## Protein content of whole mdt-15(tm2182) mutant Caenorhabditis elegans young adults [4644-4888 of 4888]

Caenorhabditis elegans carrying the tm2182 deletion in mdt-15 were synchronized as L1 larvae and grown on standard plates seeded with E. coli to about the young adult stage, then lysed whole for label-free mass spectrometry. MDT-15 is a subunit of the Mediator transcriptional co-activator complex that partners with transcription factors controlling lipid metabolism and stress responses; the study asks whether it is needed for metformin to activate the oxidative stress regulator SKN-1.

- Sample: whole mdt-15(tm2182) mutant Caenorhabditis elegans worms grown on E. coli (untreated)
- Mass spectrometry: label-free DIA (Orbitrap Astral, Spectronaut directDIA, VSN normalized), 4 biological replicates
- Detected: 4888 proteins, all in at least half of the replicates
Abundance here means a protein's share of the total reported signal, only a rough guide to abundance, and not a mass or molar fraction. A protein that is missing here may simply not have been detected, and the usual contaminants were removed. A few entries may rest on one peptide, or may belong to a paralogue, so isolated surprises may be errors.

egl-27 (Egg-laying defective protein 27): 8.8 ppm; CELE_F14H3.6 (Non-structural maintenance of chromosomes element 4): 8.8 ppm, detected in 3 of 4; trr-1 (Transcription-associated protein 1): 8.8 ppm; C05D9.3 (Uncharacterized integrin beta-like protein C05D9.3): 8.8 ppm, detected in 3 of 4; sid-3 (Tyrosine-protein kinase sid-3): 8.8 ppm, detected in 3 of 4; pqe-1 (Putative RNA exonuclease pqe-1): 8.8 ppm, detected in 3 of 4; CELE_Y26E6A.3 (Methyltransferase-like 26): 8.7 ppm, detected in 2 of 4; ubc-25 (Ubiquitin-conjugating enzyme E2 25): 8.7 ppm, detected in 2 of 4; fbxa-3 (F-box domain-containing protein): 8.7 ppm, detected in 3 of 4; pqn-74 (Chitin-binding type-2 domain-containing protein): 8.7 ppm; pmk-3 (Mitogen-activated protein kinase pmk-3): 8.7 ppm, detected in 3 of 4; cyn-16 (Spliceosome-associated protein CWC27 homolog): 8.6 ppm; T07F12.1 (Steroid-phosphate phosphatase): 8.6 ppm; dgat-2 (Acyltransferase): 8.6 ppm, detected in 3 of 4; fbxa-59 (F-box domain-containing protein): 8.6 ppm, detected in 3 of 4; CELE_Y57G11C.33 (Ras modification protein ERF4): 8.6 ppm, detected in 2 of 4; tag-343 (RNA polymerase II-associated factor 1 homolog): 8.6 ppm; CELE_F13A7.1 (Major sperm protein): 8.6 ppm; bet-2 (Bromo domain-containing protein): 8.6 ppm; ncx-1 (Calx-beta domain-containing protein): 8.6 ppm, detected in 3 of 4; fut-8 (Alpha-(1,6)-fucosyltransferase): 8.6 ppm, detected in 2 of 4; aakg-4 (CBS domain-containing protein): 8.6 ppm, detected in 3 of 4; CELE_T03G6.1 (YitH acetyltransferase (GNAT) domain-containing protein): 8.6 ppm, detected in 3 of 4; CELE_F36A2.2 (tRNA-dihydrouridine(16/17) synthase): 8.6 ppm, detected in 3 of 4; lam-3 (Laminin subunit alpha lam-3): 8.6 ppm; kdin-1 (KAP NTPase domain-containing protein): 8.5 ppm; C06E7.88 (Secreted protein): 8.5 ppm, detected in 2 of 4; CELE_F48E8.2 (E2F-associated phosphoprotein): 8.5 ppm, detected in 3 of 4.
C47D12.2 (Dymeclin): 8.5 ppm; idpc-6 (Intrinsically Disordered Protein, class C): 8.5 ppm; cul-6 (Cullin-6): 8.4 ppm; CELE_R08F11.1 (Non-lysosomal glucosylceramidase): 8.4 ppm; mbd-2 (Methyl-CpG binding protein 2/3 C-terminal domain-containing protein): 8.4 ppm, detected in 3 of 4; gst-29 (Glutathione S-Transferase): 8.4 ppm, detected in 3 of 4; abt-1 (ABC transporter domain-containing protein): 8.4 ppm, detected in 2 of 4; CELE_F14B8.5 (Protein kinase domain-containing protein): 8.4 ppm, detected in 3 of 4; lab-2 (Long Arms of the Bivalent protein): 8.4 ppm, detected in 3 of 4; pgp-3 (Multidrug resistance protein pgp-3): 8.4 ppm, detected in 3 of 4; slc-25a18.2 (SLC (SoLute Carrier) homolog): 8.3 ppm; suco-1 (SUN domain-containing protein): 8.3 ppm, detected in 3 of 4; tftc-3 (TPR_REGION domain-containing protein): 8.3 ppm, detected in 3 of 4; nhr-86 (Nuclear hormone receptor family member nhr-86): 8.3 ppm, detected in 3 of 4; R09E10.5 (Uncharacterized protein R09E10.5): 8.3 ppm, detected in 2 of 4; bcmo-2 (Beta,beta-carotene 9',10'-oxygenase): 8.3 ppm; ZK686.2 (Putative ATP-dependent RNA helicase ZK686.2): 8.2 ppm, detected in 2 of 4; CELE_W09C3.7 (Secreted protein): 8.2 ppm, detected in 3 of 4; aakb-1 (Association with the SNF1 complex (ASC) domain-containing protein): 8.2 ppm, detected in 3 of 4; unc-84 (Nuclear migration and anchoring protein unc-84): 8.2 ppm, detected in 3 of 4; fbn-1 (EGF-like domain-containing protein): 8.2 ppm, detected in 3 of 4; unc-120 (Serum response factor homolog): 8.2 ppm; C17E7.9 (Uncharacterized protein): 8.2 ppm, detected in 3 of 4; aph-2 (Nicastrin): 8.1 ppm, detected in 3 of 4; CELE_F09E5.11 (Transmembrane protein 199): 8.1 ppm, detected in 3 of 4; CELE_ZK1127.3 (Uncharacterized protein): 8.1 ppm, detected in 2 of 4; C01B10.9 (Bis(5'-adenosyl)-triphosphatase): 8.1 ppm; ttr-46 (Transthyretin-like protein 46): 8 ppm.
gmap-3 (GM2 Activator Protein family member): 8 ppm, detected in 3 of 4; CELE_T14B4.1 (tRNA/rRNA methyltransferase SpoU type domain-containing protein): 7.9 ppm, detected in 3 of 4; CELE_R11D1.3 (DUF19 domain-containing protein): 7.9 ppm, detected in 3 of 4; atp-6 (ATP synthase subunit a): 7.9 ppm, detected in 2 of 4; ppt-1 (Palmitoyl-protein thioesterase 1): 7.9 ppm, detected in 3 of 4; CELE_ZK287.1 (CRC domain-containing protein): 7.9 ppm, detected in 3 of 4; tag-196 (Cathepsin F): 7.9 ppm, detected in 2 of 4; CELE_T15B12.1 (Calponin-homology (CH) domain-containing protein): 7.9 ppm, detected in 2 of 4; paxt-1 (Partner of xrn-2 protein 1): 7.9 ppm, detected in 3 of 4; hpr-17 (Homolog of S. Pombe Rad): 7.9 ppm; daf-15 (DAF-15): 7.8 ppm, detected in 3 of 4; spp-15 (Saposin B-type domain-containing protein): 7.8 ppm; gst-15 (Glutathione S-transferase): 7.8 ppm, detected in 3 of 4; ergi-3 (Endoplasmic reticulum-Golgi intermediate compartment protein 3): 7.8 ppm, detected in 3 of 4; dhs-23 (DeHydrogenases, Short chain): 7.8 ppm, detected in 2 of 4; sms-1 (Phosphatidylcholine:ceramide cholinephosphotransferase 1): 7.8 ppm, detected in 3 of 4; taf-5 (Transcription initiation factor TFIID subunit 5): 7.7 ppm, detected in 3 of 4; R07G3.7 (Uncharacterized protein R07G3.7): 7.7 ppm, detected in 3 of 4; gly-10 (Putative polypeptide N-acetylgalactosaminyltransferase 10): 7.7 ppm, detected in 3 of 4; phlp-2 (Protein phosphatase PHLPP-like protein): 7.7 ppm; eri-12 (Enhanced RNAI (RNA interference)): 7.6 ppm, detected in 3 of 4; mat-1 (Cell division cycle protein 27 homolog): 7.6 ppm, detected in 3 of 4; F10D7.3 (Uncharacterized monothiol glutaredoxin F10D7.3): 7.6 ppm, detected in 2 of 4; CELE_F02E9.1 (Protein yippee-like): 7.5 ppm, detected in 2 of 4; chd-3 (Chromodomain-helicase-DNA-binding protein 3 homolog): 7.5 ppm, detected in 3 of 4; twk-5 (Potassium channel domain-containing protein): 7.5 ppm, detected in 2 of 4; vet-1 (Very Early Transcript): 7.5 ppm, detected in 3 of 4; fat-3 (Delta(6)-fatty-acid desaturase fat-3): 7.5 ppm, detected in 3 of 4.
mec-8 (Mec-8 protein): 7.5 ppm, detected in 3 of 4; CELE_E01G6.2 (Uncharacterized protein): 7.4 ppm, detected in 3 of 4; pos-1 (RNA-binding protein pos-1): 7.4 ppm, detected in 3 of 4; ZK637.14 (Uncharacterized RING finger protein ZK637.14): 7.4 ppm, detected in 3 of 4; sta-2 (Signal transducer and activator of transcription b): 7.4 ppm, detected in 3 of 4; C34C12.6 (CRAL-TRIO domain-containing protein C34C12.6): 7.4 ppm, detected in 3 of 4; CELE_F31E8.4 (Copper transport protein): 7.3 ppm; snx-17 (Sorting nexin-17 homolog): 7.3 ppm, detected in 2 of 4; ssp-35 (MSP domain-containing protein): 7.3 ppm, detected in 2 of 4; CELE_F16B12.6 (AAA domain-containing protein): 7.3 ppm, detected in 3 of 4; sfxn-2 (Sidoreflexin): 7.3 ppm, detected in 2 of 4; grk-1 (G protein-coupled receptor kinase 1): 7.3 ppm, detected in 3 of 4; sdpn-1 (SH3 domain-containing protein): 7.3 ppm, detected in 3 of 4; cisd-3.1 (Iron-binding zinc finger CDGSH type domain-containing protein): 7.1 ppm, detected in 3 of 4; CELE_T24A6.20 (YitH acetyltransferase (GNAT) domain-containing protein): 7.1 ppm, detected in 2 of 4; CELE_F40G12.11 (Glutamic acid-rich protein): 7.1 ppm; unc-64 (Syntaxin-1A homolog): 7.1 ppm, detected in 3 of 4; col-140 (Nematode cuticle collagen N-terminal domain-containing protein): 7.1 ppm, detected in 2 of 4; such-1 (Suppressor of spindle checkpoint defect 1): 7 ppm, detected in 3 of 4; nhr-149 (Nuclear Hormone Receptor family): 6.9 ppm, detected in 2 of 4; pqn-20 (Prion-like-(Q/N-rich)-domain-bearing protein): 6.9 ppm, detected in 3 of 4; tmem-24 (C2 domain-containing protein): 6.9 ppm, detected in 2 of 4; tsp-8 (Tetraspanin): 6.8 ppm, detected in 2 of 4; fbxa-101 (DUF38 domain-containing protein): 6.8 ppm, detected in 3 of 4; fask-1 (RAP domain-containing protein): 6.8 ppm; ugt-12 (Glucuronosyltransferase): 6.8 ppm, detected in 2 of 4; epg-4 (Ectopic P granules protein 4): 6.7 ppm, detected in 3 of 4; CELE_Y57G11C.43 (Protein KTI12 homolog): 6.7 ppm, detected in 2 of 4.
CELE_K12H6.4 (Cystatin domain-containing protein): 6.6 ppm, detected in 2 of 4; vps-11 (Vacuolar protein sorting-associated protein 11 homolog): 6.6 ppm, detected in 2 of 4; lron-2 (Leucine-rich repeat-containing protein 15-like): 6.6 ppm, detected in 2 of 4; cut-3 (Cuticlin-3): 6.6 ppm, detected in 2 of 4; CELE_Y41D4B.6 (Secreted protein): 6.5 ppm, detected in 2 of 4; CELE_Y39E4B.5 (Major facilitator superfamily (MFS) profile domain-containing protein): 6.5 ppm, detected in 3 of 4; rle-1 (Regulation of longevity by E3 ubiquitin-protein ligase): 6.4 ppm, detected in 2 of 4; CELE_Y105E8B.9 (Beta-glucuronidase): 6.3 ppm, detected in 2 of 4; CELE_T05B9.1 (Nuclear receptor domain-containing protein): 6.3 ppm; cox-16 (Cytochrome c oxidase assembly protein COX16 homolog, mitochondrial): 6.3 ppm, detected in 2 of 4; sec-15 (Exocyst complex component 6): 6.3 ppm, detected in 2 of 4; snrp-40.2 (WD_REPEATS_REGION domain-containing protein): 6.2 ppm, detected in 2 of 4; bir-1 (Chromosomal passenger complex protein bir-1): 6.2 ppm, detected in 2 of 4; CELE_Y53G8AM.8 (HTH CENPB-type domain-containing protein): 6.2 ppm, detected in 2 of 4; ptr-24 (SSD domain-containing protein): 6.2 ppm, detected in 2 of 4; wac-1.1 (WW domain-containing protein): 6.1 ppm, detected in 2 of 4; che-10 (Rootletin): 6.1 ppm, detected in 2 of 4; CELE_K04F10.3 (Endoplasmic reticulum-like protein): 6.1 ppm, detected in 2 of 4; CELE_F42A10.9 (Gamma-glutamylcyclotransferase family protein): 6.1 ppm, detected in 2 of 4; Y18D10A.3 (NAD(P)H-hydrate epimerase): 6 ppm, detected in 2 of 4; ZK512.8 (Uncharacterized protein ZK512.8): 6 ppm, detected in 2 of 4; CELE_T10B11.6 (Transmembrane protein 53): 5.9 ppm, detected in 2 of 4; mrp-3 (ABC transmembrane type-1 domain-containing protein): 5.9 ppm, detected in 2 of 4; T05H10.4 (Uncharacterized protein T05H10.4): 5.9 ppm, detected in 2 of 4; ncx-3 (Calx-beta domain-containing protein): 5.9 ppm, detected in 2 of 4; dpy-27 (Chromosome condensation protein dpy-27): 5.7 ppm, detected in 2 of 4; ztf-18 (C2H2-type domain-containing protein): 5.6 ppm, detected in 2 of 4; pes-2.1 (F-box domain-containing protein): 5.6 ppm, detected in 2 of 4.
agr-1 (Agrin): 5.6 ppm, detected in 2 of 4; cyn-9 (Peptidyl-prolyl cis-trans isomerase 9): 5.6 ppm, detected in 2 of 4; sin-3 (Paired amphipathic helix protein sin-3): 5.6 ppm, detected in 2 of 4; clec-180 (C-type lectin domain-containing protein 180): 5.5 ppm, detected in 2 of 4; F09G2.8 (Probable phospholipase D F09G2.8): 5.5 ppm, detected in 2 of 4; amx-2 (monoamine oxidase): 5.5 ppm, detected in 2 of 4; pole-1 (DNA polymerase epsilon catalytic subunit): 5.4 ppm, detected in 2 of 4; try-8 (Peptidase S1 domain-containing protein): 5.4 ppm, detected in 2 of 4; CELE_Y116A8A.6 (Peptidase S1 domain-containing protein): 5.4 ppm, detected in 2 of 4; lin-9 (Protein lin-9): 5.4 ppm, detected in 2 of 4; B0393.3 (F-box domain-containing protein): 5.4 ppm, detected in 2 of 4; CELE_K08C7.4 (Uncharacterized protein): 5.4 ppm, detected in 2 of 4; emb-30 (Abnormal embryogenesis protein 30): 5.3 ppm, detected in 2 of 4; CELE_Y54G11A.9 (FeS cluster biogenesis domain-containing protein): 5.3 ppm, detected in 2 of 4; B0228.1 (Uncharacterized protein B0228.1): 5.3 ppm, detected in 2 of 4; CELE_H28G03.2 (WW domain-binding protein 11): 5.3 ppm, detected in 2 of 4; sec-12 (WD_REPEATS_REGION domain-containing protein): 5.2 ppm, detected in 2 of 4; exc-13 (Excretory canal abnormal exc-13): 5.2 ppm, detected in 2 of 4; hpo-12 (Mitochondrial thiamine pyrophosphate carrier): 5.1 ppm, detected in 2 of 4; ints-7 (Integrator complex subunit 7): 5.1 ppm, detected in 2 of 4; asd-1 (RNA-binding protein ASD-1): 5.1 ppm, detected in 2 of 4; ssq-1 (Sperm-Specific family, class Q): 5.1 ppm, detected in 2 of 4; coh-1 (Rad21_Rec8 domain-containing protein): 5.1 ppm, detected in 2 of 4; tbc-20 (Rab-GAP TBC domain-containing protein): 5 ppm, detected in 2 of 4; CELE_T07E3.3 (DSBA-like thioredoxin domain-containing protein): 5 ppm, detected in 2 of 4; CELE_F52B5.3 (RNA helicase): 5 ppm, detected in 2 of 4; bigr-1 (HAD family phosphatase): 5 ppm, detected in 2 of 4; CELE_Y76B12C.6 (TPR_REGION domain-containing protein): 5 ppm, detected in 2 of 4.
syx-17 (t-SNARE coiled-coil homology domain-containing protein): 5 ppm, detected in 2 of 4; CELE_R09E12.9 (DUF4440 domain-containing protein): 5 ppm, detected in 2 of 4; idpc-5 (Intrinsically Disordered Protein, class C): 4.9 ppm, detected in 2 of 4; kbp-3 (Kinetochore-binding protein 3): 4.9 ppm, detected in 2 of 4; CELE_F53E10.1 (MOSC domain-containing protein): 4.8 ppm, detected in 2 of 4; CELE_F25H2.6 (Ceramide transfer protein): 4.8 ppm, detected in 2 of 4; tceb-3 (Transcription elongation factor B polypeptide 3): 4.8 ppm, detected in 2 of 4; rpom-1 (DNA-directed RNA polymerase): 4.8 ppm, detected in 2 of 4; hcp-6 (Condensin-2 complex subunit hcp-6): 4.8 ppm, detected in 2 of 4; F17E5.2 (Probable calcium-binding mitochondrial carrier F17E5.2): 4.8 ppm, detected in 2 of 4; orc-3 (ORC_WH_C domain-containing protein): 4.7 ppm, detected in 2 of 4; CELE_T26C5.3 (Acetyl-coenzyme A transporter 1): 4.7 ppm, detected in 2 of 4; spig-9 (Minor capsid protein): 4.7 ppm, detected in 2 of 4; gst-43 (maleylacetoacetate isomerase): 4.7 ppm, detected in 2 of 4; lid-1 (Abhydrolase domain-containing protein lid-1): 4.6 ppm, detected in 2 of 4; ZK856.11 (Probable RNA-binding protein EIF1AD): 4.6 ppm, detected in 2 of 4; hpo-10 (SAC3/GANP/THP3 conserved domain-containing protein): 4.5 ppm, detected in 2 of 4; tofu-1 (Schlafen-like protein 1): 4.4 ppm, detected in 2 of 4; fmo-1 (Flavin-containing monooxygenase): 4.4 ppm, detected in 2 of 4; CELE_Y54E5B.2 (WD_REPEATS_REGION domain-containing protein): 4.3 ppm, detected in 2 of 4; dcaf-1 (DDB1- and CUL4-associated factor homolog 1): 4.3 ppm, detected in 2 of 4; mon-2 (Monensin-resistant homolog 2): 4.3 ppm, detected in 2 of 4; dpf-1 (Dipeptidyl peptidase family member 1): 4.3 ppm, detected in 2 of 4; chtb-1 (Chitin binding domain (ChtBD2) containing chtb-1): 4.3 ppm, detected in 2 of 4; gakh-1 (Protein kinase domain-containing protein): 4.3 ppm, detected in 2 of 4; T19H5.4 (Uncharacterized protein T19H5.4): 4.3 ppm, detected in 2 of 4; CELE_K01A2.5 (AB hydrolase-1 domain-containing protein): 4.2 ppm, detected in 2 of 4; fkb-7 (peptidylprolyl isomerase): 4.2 ppm, detected in 2 of 4.
CELE_K11D12.11 (BPTI/Kunitz inhibitor domain-containing protein): 4.2 ppm, detected in 2 of 4; bath-41 (BTB and MATH domain-containing protein 41): 4.2 ppm, detected in 2 of 4; wrt-5 (Warthog protein 5): 4.2 ppm, detected in 2 of 4; CELE_K11H12.11 (CUB_2 domain-containing protein): 4.1 ppm, detected in 2 of 4; met-1 (Histone-lysine N-methyltransferase): 4.1 ppm, detected in 2 of 4; taf-7.2 (TAFII55 protein conserved region domain-containing protein): 4.1 ppm, detected in 2 of 4; bed-1 (BED-type domain-containing protein): 4.1 ppm, detected in 2 of 4; arp-6 (Actin-like protein C08B11.6): 4.1 ppm, detected in 2 of 4; thoc-1 (Death domain-containing protein): 4 ppm, detected in 2 of 4; CELE_T22H9.1 (rRNA biogenesis protein RRP36): 4 ppm, detected in 2 of 4; atl-1 (Serine/threonine-protein kinase ATR): 4 ppm, detected in 2 of 4; slc-30a9 (Proton-coupled zinc antiporter SLC30A9, mitochondrial): 4 ppm, detected in 2 of 4; CELE_Y48G8AL.15 (nucleoside-diphosphate kinase): 4 ppm, detected in 2 of 4; mes-6 (Polycomb protein mes-6): 3.9 ppm, detected in 2 of 4; B0334.5 (Phytoene synthase): 3.9 ppm, detected in 2 of 4; ceh-100 (Homeobox domain-containing protein): 3.9 ppm, detected in 2 of 4; idpp-1 (SXP/RAL-2 family protein Ani s 5-like cation-binding domain-containing protein): 3.9 ppm, detected in 2 of 4; akt-2 (Serine/threonine-protein kinase akt-2): 3.9 ppm, detected in 2 of 4; toca-2 (Transducer of Cdc42-dependent actin assembly protein 2 homolog): 3.9 ppm, detected in 2 of 4; CELE_F02H6.2 (DUF4200 domain-containing protein): 3.8 ppm, detected in 2 of 4; eat-17 (Rab GTPase-activating protein eat-17): 3.8 ppm, detected in 2 of 4; btf-1 (BTAF (TBP-associated factor) homolog): 3.8 ppm, detected in 2 of 4; taf-2 (Transcription initiation factor TFIID subunit 2): 3.7 ppm, detected in 2 of 4; test-1 (Thyroglobulin type-1 domain-containing protein): 3.7 ppm, detected in 2 of 4; R08D7.5 (Uncharacterized calcium-binding protein R08D7.5): 3.7 ppm, detected in 2 of 4; daf-4 (Cell surface receptor daf-4): 3.7 ppm, detected in 2 of 4; CELE_F53C11.5 (Zf-C3H1 domain-containing protein): 3.7 ppm, detected in 2 of 4; taf-1 (Transcription initiation factor TFIID subunit 1): 3.7 ppm, detected in 2 of 4.
gpr-2/gpr-1 (G-protein regulator 2): 3.6 ppm, detected in 2 of 4; dpy-22 (Mediator of RNA polymerase II transcription subunit 12): 3.6 ppm, detected in 2 of 4; nduo-1 (NADH-ubiquinone oxidoreductase chain 1): 3.6 ppm, detected in 2 of 4; saeg-1 (Suppressor of activated egl-4 protein 1): 3.6 ppm, detected in 2 of 4; plc-2 (Phosphoinositide phospholipase C): 3.5 ppm, detected in 2 of 4; CELE_Y43F4B.10 (Nucleus): 3.5 ppm, detected in 2 of 4; xnd-1 (X chromosome NonDisjunction factor): 3.5 ppm, detected in 2 of 4; ceh-20 (Homeobox protein ceh-20): 3.5 ppm, detected in 2 of 4; CELE_F10G7.10 (E3 ubiquitin-protein ligase): 3.5 ppm, detected in 2 of 4; F55H2.5 (Putative transmembrane ascorbate-dependent reductase CYB561 homolog): 3.4 ppm, detected in 2 of 4; vep-1 (Myb-like domain-containing protein): 3.3 ppm, detected in 2 of 4; tpa-1 (Protein kinase C-like 1): 3.3 ppm, detected in 2 of 4; tcab-1 (WD_REPEATS_REGION domain-containing protein): 3.3 ppm, detected in 2 of 4; snn-1 (ATP-grasp domain-containing protein): 3.3 ppm, detected in 2 of 4; ceh-62 (Homeobox protein ceh-62): 3.2 ppm, detected in 2 of 4; CELE_F49E8.7 (BACK domain-containing protein): 3.2 ppm, detected in 2 of 4; tsen-2 (tRNA-intron lyase): 3.1 ppm, detected in 2 of 4; fnci-1 (FANCI helical domain-containing protein): 3 ppm, detected in 2 of 4; memb-1 (Golgi SNAP receptor complex member 2 homolog memb-1): 3 ppm, detected in 2 of 4; sur-2 (Mediator of RNA polymerase II transcription subunit 23): 2.8 ppm, detected in 2 of 4; hmg-5 (HMG box-containing protein 5): 2.8 ppm, detected in 2 of 4.